Title: Akap12 A-kinase anchor protein 12, Rattus norvegicus

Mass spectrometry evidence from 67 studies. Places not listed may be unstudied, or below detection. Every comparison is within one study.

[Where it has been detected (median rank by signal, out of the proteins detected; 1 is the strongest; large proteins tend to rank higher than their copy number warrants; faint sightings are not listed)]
• neurointermediate lobe of pituitary: rank 52 of 7400 (2 studies, 46 to 58)
• lateral septum: rank 430 of 3800 (1 study)
• cardiac fibroblasts: rank 450 of 2800 (1 study)
• spermatids: rank 560 of 4200 (1 study)
• Sertoli cells: rank 570 of 4400 (1 study)
• spermatocytes: rank 580 of 4300 (1 study)
• lung: rank 650 of 5100 (3 studies, 560 to 920)
• trigeminal ganglion: rank 640 of 4800 (1 study)
• testis: rank 510 of 3000 (4 studies, 390 to 1300)
• heart primordium: rank 910 of 7200 (1 study)
• cerebellum molecular layer: rank 860 of 5100 (1 study)
• cardiomyocytes: rank 800 of 4000 (3 studies, 790 to 850)
• INS-1 832/13 cells: rank 780 of 3200 (1 study)
• bone marrow mesenchymal stromal cells: rank 1200 of 7300 (1 study)
• spleen: rank 750 of 2600 (1 study)
• cerebellar white matter: rank 1000 of 4900 (1 study)
• spinal cord: rank 1300 of 5500 (4 studies, 910 to 1600)
• atrial cardiomyocytes: rank 1200 of 4400 (1 study)
• primitive heart tube: rank 1500 of 7100 (1 study)
• left atrium: rank 1400 of 5600 (1 study)
• right atrium: rank 1500 of 5700 (1 study)
• brain: rank 1100 of 3300 (8 studies, middle half 860 to 1400)
• spinal dorsal horn: rank 820 of 1700 (1 study)
• medial prefrontal cortex: rank 1400 of 4500 (1 study)
• heart ventricle: rank 990 of 2100 (1 study)
• left ventricle: rank 1600 of 5400 (1 study)
• cardiomyocyte-neuron co-culture: rank 1100 of 2500 (1 study)
• hippocampus: rank 1400 of 4400 (7 studies, 670 to 2100)
• right ventricle: rank 1600 of 5300 (1 study)
• neocortex: rank 1300 of 3300 (1 study)
• medial amygdala: rank 1600 of 4500 (1 study)
• heart: rank 1600 of 4100 (10 studies, middle half 1200 to 2700)
• INS-1 cells: rank 1800 of 5000 (1 study)
• submandibular gland: rank 1800 of 4700 (1 study)
• frontal cortex: rank 2000 of 5800 (2 studies, 1200 to 2800)
• nucleus accumbens: rank 2100 of 5900 (2 studies, 1800 to 2300)
• glomerulus: rank 2200 of 6200 (1 study)
• skeletal muscle: rank 1400 of 2600 (2 studies, 1100 to 1700)
• cortical neurons: rank 2000 of 4700 (1 study)
• heart left ventricle: rank 1700 of 3300 (2 studies, 1100 to 2300)
• cerebral cortex: rank 1900 of 3900 (1 study)
• ovary: rank 1600 of 2400 (1 study)
• R28 cells: rank 2100 of 4200 (1 study)
• kidney: rank 2600 of 6200 (4 studies, 1500 to 3200)
• prostate: rank 2100 of 3900 (1 study)
• INS-1E cells: rank 3900 of 10000 (1 study)
• kidney tubules: rank 3700 of 5900 (1 study)

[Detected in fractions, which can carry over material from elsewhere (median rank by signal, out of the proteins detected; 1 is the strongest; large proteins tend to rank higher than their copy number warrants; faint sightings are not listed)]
• INS-1E cells, cytoplasm: rank 1900 of 6800 (1 study)

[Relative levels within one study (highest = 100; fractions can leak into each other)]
• testis 100, lung 61, spleen 36, brain 21, down to kidney 13
• testis 100, lung 56, skeletal muscle 24, kidney 15
• fractions of INS-1E cells: cytoplasm 100, whole 32, membranes 14, nucleus 6

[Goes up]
• primary liver sinusoidal endothelial cells from male Sprague Dawley rats, cultured on collagen | dexamethasone vs untreated, both at 24 h | 1.5-fold (n=3)
• primary liver sinusoidal endothelial cells from male Sprague Dawley rats, cultured on collagen | dexamethasone plus IL-1β vs IL-1β alone, at 24 h | 1.5-fold (n=3)
• neonatal rat ventricular myocytes in culture | Tbx18 transduction vs GFP transduction | 2.1-fold (n=5)

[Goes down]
• primary cells from DMBA-induced mammary tumours of female Wistar rats, expanded in culture | 3D spheroid culture vs 2D monolayer culture | 2.1-fold (n=5)

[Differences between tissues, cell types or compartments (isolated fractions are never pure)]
• Rattus norvegicus | cardiac fibroblasts vs cardiomyocytes | 2-fold higher (n=3)
• femoral bone tissue of rats | defect callus with scaffold vs contralateral bone, diabetic rats, 21 days | 1.4-fold higher (n=4)
• Rattus norvegicus INS-1E cells | cytoplasm vs total lysate | 2.2-fold higher (n=3)
• Rattus norvegicus INS-1E cells | membrane fraction vs total lysate | 2.7-fold lower (n=3)
• Rattus norvegicus INS-1E cells | nucleus vs total lysate | 5.7-fold lower (n=3)
• Rattus norvegicus | kidney vs lung | 4.3-fold lower (n=8, technical repeats)
• Rattus norvegicus | tubules vs glomeruli, after ex vivo perifusion | 4.8-fold lower (n=3)
• Rattus norvegicus | lung vs kidney | 3.6-fold higher (n=4)
• Rattus norvegicus | leg muscle vs kidney | 1.8-fold higher (n=4)
• Rattus norvegicus | testis vs liver, both fresh frozen | 5.7-fold higher (n=4)
• Rattus norvegicus | testis vs kidney | 7-fold higher (n=4)

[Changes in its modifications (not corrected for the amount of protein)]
• S683 and/or S685 phosphorylation (Q5QD51): differentiated rat L6 myotubes | hyperosmotic stress vs untreated | 2.2-fold lower (n=3)